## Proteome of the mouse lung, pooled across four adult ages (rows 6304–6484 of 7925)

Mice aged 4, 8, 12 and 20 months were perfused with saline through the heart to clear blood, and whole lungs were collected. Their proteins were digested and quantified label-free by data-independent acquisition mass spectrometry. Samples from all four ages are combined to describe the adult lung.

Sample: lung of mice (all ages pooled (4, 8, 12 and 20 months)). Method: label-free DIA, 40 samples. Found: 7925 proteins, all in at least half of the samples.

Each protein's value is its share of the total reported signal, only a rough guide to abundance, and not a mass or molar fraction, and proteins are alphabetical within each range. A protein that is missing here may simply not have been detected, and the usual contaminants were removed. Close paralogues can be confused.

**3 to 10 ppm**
gene_name	description
4930523C07Rik	RIKEN cDNA 4930523C07 gene
Abcg3	ATP-binding cassette sub-family G member 3
Adprhl1	Inactive ADP-ribosyltransferase ARH2
Akap11	A kinase (PRKA) anchor protein 11
Alg14	UDP-N-acetylglucosamine transferase subunit ALG14
Ankrd27	Ankyrin repeat domain-containing protein 27
Ap4s1	AP-4 complex subunit sigma-1
Arhgap42	Rho GTPase-activating protein 42
Armcx3	Armadillo repeat-containing X-linked protein 3
Atg2b	Autophagy-related protein 2 homolog B
Atm	Serine-protein kinase ATM
Atp7a	Copper-transporting ATPase 1
Axl	Tyrosine-protein kinase receptor UFO
Bche	Cholinesterase
Bltp3b	Bridge-like lipid transfer protein family member 3B
Bod1	Biorientation of chromosomes in cell division protein 1
Bptf	Bromodomain PHD finger transcription factor
Btk	Tyrosine-protein kinase BTK
C2cd5	C2 domain-containing protein 5
Carnmt1	Carnosine N-methyltransferase
Cdc42ep2	Cdc42 effector protein 2
Cebpz	CCAAT/enhancer-binding protein zeta
Cep170b	Centrosomal protein of 170 kDa protein B
Cep290	Centrosomal protein of 290 kDa
Cers4	Ceramide synthase 4
Cers5	Ceramide synthase 5
Cfhr2	Complement factor H-related 2
Chlsn	Cholesin
Cib1	Calcium and integrin-binding protein 1
Ctnnal1	Alpha-catulin
Cxxc1	CXXC-type zinc finger protein 1
Cyb5r4	Cytochrome b5 reductase 4
Cyp3a13	Cytochrome P450 3A13
Dcaf5	DDB1- and CUL4-associated factor 5
Ddr2	Discoidin domain-containing receptor 2
Ddx27	Probable ATP-dependent RNA helicase DDX27
Dennd1a	DENN domain-containing protein 1A
Dnajc17	DnaJ homolog subfamily C member 17
Dtx3	Probable E3 ubiquitin-protein ligase DTX3
Dync2i2	Cytoplasmic dynein 2 intermediate chain 2
Ebag9	Receptor-binding cancer antigen expressed on SiSo cells
Elp5	Elongator complex protein 5
Ercc1	DNA excision repair protein ERCC-1
Fam241a	Uncharacterized protein FAM241A
Fam76a	Protein FAM76A
Farp2	FERM, ARHGEF and pleckstrin domain-containing protein 2
Fbxo42	F-box only protein 42
Fdx2	Ferredoxin-2, mitochondrial
Fggy	FGGY carbohydrate kinase domain-containing protein
Fhip1b	FHF complex subunit HOOK-interacting protein 1B
Fibp	Acidic fibroblast growth factor intracellular-binding protein
Frmd4b	FERM domain-containing protein 4B
Gatm	Glycine amidinotransferase, mitochondrial
Ghdc	GH3 domain-containing protein
Gprin3	G protein-regulated inducer of neurite outgrowth 3
Grb7	Growth factor receptor-bound protein 7
Gtf2h4	General transcription factor IIH subunit 4
Haghl	Hydroxyacylglutathione hydrolase-like protein
Hmg20a	High mobility group protein 20A
Hoxa5	Homeobox protein Hox-A5
Ighd	Immunoglobulin heavy constant delta
Ighv1-9	Immunoglobulin heavy variable V1-9
Ighv5-9-1	Immunoglobulin heavy variable 5-9-1
Iqsec2	IQ motif and SEC7 domain-containing protein 2
Irag1	Inositol 1,4,5-triphosphate receptor associated 1
Katnal1	Katanin p60 ATPase-containing subunit A-like 1
Lcat	Phosphatidylcholine-sterol acyltransferase
Lpin1	Phosphatidate phosphatase LPIN1
Lrrc32	Transforming growth factor beta activator LRRC32
Lrrc75a	Leucine-rich repeat-containing protein 75A
Ltbp3	Latent-transforming growth factor beta-binding protein 3
Ly6g6f	Ly6g6f protein
Lyst	Lysosomal-trafficking regulator
Mamdc2	MAM domain-containing protein 2
Mapk8	Mitogen-activated protein kinase 8
Mef2d	Myocyte-specific enhancer factor 2D
Mertk	Tyrosine-protein kinase Mer
Mettl3	N(6)-adenosine-methyltransferase catalytic subunit METTL3
Mideas	Mitotic deacetylase-associated SANT domain protein
Mkln1	Muskelin
Mrpl21	Large ribosomal subunit protein bL21m
Mrpl27	Large ribosomal subunit protein bL27m
Mrps10	Small ribosomal subunit protein uS10m
Mrps11	Small ribosomal subunit protein uS11m
Mrps12	Small ribosomal subunit protein uS12m
Msto1	Protein misato homolog 1
Mtcl2	Microtubule cross-linking factor 2
Myo5a	Unconventional myosin-Va
Mypn	Myopalladin
Nectin3	Nectin-3
Nhsl3	NHS-like protein 3
Nradd	Death domain-containing membrane protein NRADD
Nvl	Nuclear valosin-containing protein-like
Oma1	Metalloendopeptidase OMA1, mitochondrial
Orai1	Calcium release-activated calcium channel protein 1
Orm2	Alpha-1-acid glycoprotein 2
Pde2a	cGMP-dependent 3',5'-cyclic phosphodiesterase
Pde4dip	Myomegalin
Pdf	Peptide deformylase, mitochondrial
Pgam5	Serine/threonine-protein phosphatase PGAM5, mitochondrial
Pknox2	Homeobox protein PKNOX2
Plp1	Myelin proteolipid protein
Polr2d	DNA-directed RNA polymerase II subunit RPB4
Polr3f	DNA-directed RNA polymerase III subunit RPC6
Ppt2	Lysosomal thioesterase PPT2
Prdm2	PR domain-containing 2, with ZNF domain
Prkaa2	5'-AMP-activated protein kinase catalytic subunit alpha-2
Prpf18	Pre-mRNA-splicing factor 18
Psen1	Presenilin-1
Ptar1	Protein prenyltransferase alpha subunit repeat-containing 1
Ptpn7	Tyrosine-protein phosphatase non-receptor type 7
Pus1	Pseudouridylate synthase 1 homolog
Rab25	Ras-related protein Rab-25
Rapgef6	Rap guanine nucleotide exchange factor (GEF) 6
Rassf7	Ras association domain-containing protein 7
Riox1	Ribosomal oxygenase 1
Ripor2	Rho family-interacting cell polarization regulator 2
Ror1	Inactive tyrosine-protein kinase transmembrane receptor ROR1
Rpap1	RNA polymerase II-associated protein 1
Rpl7l1	Large ribosomal subunit protein uL30-like 1
Rsf1	Remodeling and spacing factor 1
Samd4b	Protein Smaug homolog 2
Sap30bp	SAP30-binding protein
Sat2	Thialysine N-epsilon-acetyltransferase
Sbno1	Protein strawberry notch homolog 1
Scnn1b	Epithelial sodium channel subunit beta
Sema3e	Semaphorin-3E
Siae	Sialate O-acetylesterase
Sike1	Suppressor of IKBKE 1
Slc25a17	Peroxisomal membrane protein PMP34
Slc25a40	Mitochondrial glutathione transporter SLC25A40
Slc27a6	Long-chain fatty acid transport protein 6
Slc35b1	Solute carrier family 35 member B1
Slco4c1	Solute carrier organic anion transporter family member 4C1
Smad1	Mothers against decapentaplegic homolog 1
Smarcal1	SWI/SNF-related matrix-associated actin-dependent regulator of chromatin subfamily A-like protein 1
Smc2	Structural maintenance of chromosomes protein 2
Smyd3	Histone-lysine N-methyltransferase SMYD3
Sp2	Transcription factor Sp2
Speg	Striated muscle-specific serine/threonine-protein kinase
Spg11	Spatacsin
Spin1	Spindlin-1
St14	Suppressor of tumorigenicity 14 protein homolog
Stard3	StAR-related lipid transfer protein 3
Taf10	Transcription initiation factor TFIID subunit 10
Taf11	Transcription initiation factor TFIID subunit 11
Tars3	Threonine--tRNA ligase 2, cytoplasmic
Tbc1d2	TBC1 domain family member 2A
Tcp11l2	T-complex protein 11-like protein 2
Tekt1	Tektin-1
Themis2	Protein THEMIS2
Thoc7	THO complex subunit 7 homolog
Timp2	Metalloproteinase inhibitor 2
Tlr3	Toll-like receptor 3
Tm7sf2	Delta(14)-sterol reductase TM7SF2
Tmem221	Transmembrane protein 221
Tmem67	Meckelin
Tnik	Traf2 and NCK-interacting protein kinase
Tor4a	Torsin-4A
Traf3ip1	TRAF3-interacting protein 1
Trio	Triple functional domain protein
Trpc5	Short transient receptor potential channel 5
Trpm7	Transient receptor potential cation channel subfamily M member 7
Ttc39a	Tetratricopeptide repeat protein 39A
Usp48	Ubiquitin carboxyl-terminal hydrolase 48
Utp4	U3 small nucleolar RNA-associated protein 4 homolog
Uxs1	UDP-glucuronic acid decarboxylase 1
Vars2	Valine--tRNA ligase, mitochondrial
Vrk2	Serine/threonine-protein kinase VRK2
Wdr36	WD repeat domain 36
Whr1	Winged helix repair factor 1
Wwp2	NEDD4-like E3 ubiquitin-protein ligase WWP2
Xiap	E3 ubiquitin-protein ligase XIAP
Yod1	Ubiquitin thioesterase OTU1
Yrdc	Threonylcarbamoyl-AMP synthase
Ythdc1	YTH domain-containing protein 1
Zc3h13	Zinc finger CCCH domain-containing protein 13
Zfyve27	Protrudin
Zmynd11	Zinc finger MYND domain-containing protein 11
Znf830	Zinc finger protein 830
Znrd2	Protein ZNRD2